# Lysmd1 LysM and putative peptidoglycan-binding domain-containing protein 1 in Mus musculus

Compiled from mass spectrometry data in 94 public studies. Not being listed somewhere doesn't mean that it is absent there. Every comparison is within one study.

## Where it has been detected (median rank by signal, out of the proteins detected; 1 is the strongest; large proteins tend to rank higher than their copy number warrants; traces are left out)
primary neurons: no. 2400 of 9200 (1 study)
midbrain: no. 1800 of 5100 (1 study)
cortex: no. 2100 of 6700 (1 study)
olfactory bulb: no. 2300 of 5200 (2 studies, 1600 to 3000)
hippocampus: no. 2400 of 5500 (17 studies, middle half 2200 to 3100)
cerebellum: no. 3000 of 6600 (5 studies, 1600 to 3600)
cerebral cortex: no. 3200 of 7100 (4 studies, 2200 to 4900)
IMG microglial cells: no. 3600 of 8100 (1 study)
striatum: no. 3100 of 6100 (6 studies, 1800 to 5000)
frontal cortex: no. 3000 of 5400 (2 studies, 2900 to 3100)
retina: no. 3200 of 6100 (3 studies, 2400 to 3800)
brain: no. 3200 of 6000 (26 studies, middle half 2600 to 3400)
cultured hippocampal neurons: no. 2700 of 4400 (1 study)
thalamus: no. 3900 of 8800 (1 study)
hippocampal neurons: no. 3600 of 7300 (2 studies, 3100 to 4100)
podocytes: no. 3700 of 7400 (1 study)
cortical neurons: no. 3600 of 6900 (3 studies, 2500 to 4700)
spinal cord stem cell cultures: no. 3800 of 7700 (1 study)
nucleus accumbens: no. 3200 of 5400 (1 study)
prefrontal cortex: no. 3200 of 5100 (3 studies, 2600 to 3200)
visceral adipose tissue: no. 3600 of 6400 (2 studies, 2700 to 4500)
dentate gyrus: no. 3200 of 4700 (1 study)
glomerulus: no. 3800 of 6300 (1 study)
hypothalamus: no. 4100 of 6700 (4 studies, 3200 to 4400)
MIN6 cells: no. 4600 of 8300 (1 study)
subcutaneous adipose tissue: no. 4900 of 8700 (1 study)
brown adipose tissue: no. 5000 of 7900 (1 study)
pancreas: no. 5300 of 7900 (1 study)
forebrain: no. 5200 of 7600 (1 study)
embryonic fibroblasts: no. 6100 of 8800 (1 study)
kidney: no. 6800 of 11000 (1 study)
liver: no. 6800 of 11000 (1 study)

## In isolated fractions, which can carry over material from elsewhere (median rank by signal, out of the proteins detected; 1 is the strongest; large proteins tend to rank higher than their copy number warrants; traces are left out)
cerebral cortex, synaptoneurosomes: no. 1900 of 8600 (1 study)

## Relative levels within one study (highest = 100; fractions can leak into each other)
brain 100, kidney 37, liver 36
brain 100, skeletal muscle 56, kidney 28, liver 24, down to lung 15

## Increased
CD11b-positive microglia isolated from cerebrum of mice | APP NL-G-F knock-in vs wild type, 12 months old | quantified only in APP-KI 12 mo (n=3)

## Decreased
primary B cells from mouse lymph nodes | activated vs naive | quantified only in Naive (n=3)
C2C12 mouse myotubes | T-cadherin siRNA vs control siRNA | 2.3× (n=4)
primary CD4+ T cells from mice transduced with an empty vector | CD3/CD28 activation for 48 h vs non-stimulated, empty vector | 1.6× (n=4)
mouse embryonic fibroblasts and early iPSC colonies during reprogramming with Yamanaka factors | CYLD-deficient vs wild-type, day 3 of reprogramming | quantified only in WT day 3 (n=3)
mouse embryonic fibroblasts and early iPSC colonies during reprogramming with Yamanaka factors | CYLD-deficient vs wild-type, day 4 of reprogramming | quantified only in WT day 4 (n=3)
Lin-negative leukemia stem cells sorted from spleens of leukemic mice | Slc6a6 (TauT) knockout vs wild type | 1.8× (n=5)
mouse MBEC4 brain microvascular endothelial cells | low arginine vs normal arginine medium, both with GCN2iB | 2.3× (n=3)
primary hepatocytes isolated from liver of adult male C57BL/6NTac mice and 2D-cultured vs liver of adult male C57BL/6NTac mice | 24 h 2D culture of primary hepatocytes vs whole liver | quantified only in Liver (n=8)

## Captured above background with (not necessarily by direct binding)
biotin-phenol proximity-labeled streptavidin pull-downs from AAV-infected primary mouse cortical neurons | APEX2-CDK3 proximity labeling vs control AAV | 3.3× (n=3)
streptavidin pull-downs from striatum of adult mice with APEX2 expressed in dopaminergic neurons | APEX2 labeling vs APEX2-negative control | quantified only in Str APEX2 (n=4)

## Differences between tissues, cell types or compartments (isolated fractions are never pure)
Mus musculus | kidney vs brain | 2.8× lower (n=2)
Mus musculus | liver vs brain | 2.8× lower (n=2)

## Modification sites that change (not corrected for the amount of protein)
S193 phosphorylation (Q9D0E3): mouse 3T3-L1 adipocytes differentiated in culture | chronic insulin vs untreated, both insulin-stimulated | 1.6× higher (n=4)
Y190 phosphorylation (Q9D0E3): mouse 3T3-L1 adipocytes differentiated in culture | chronic insulin vs untreated, both insulin-stimulated | 1.6× higher (n=4)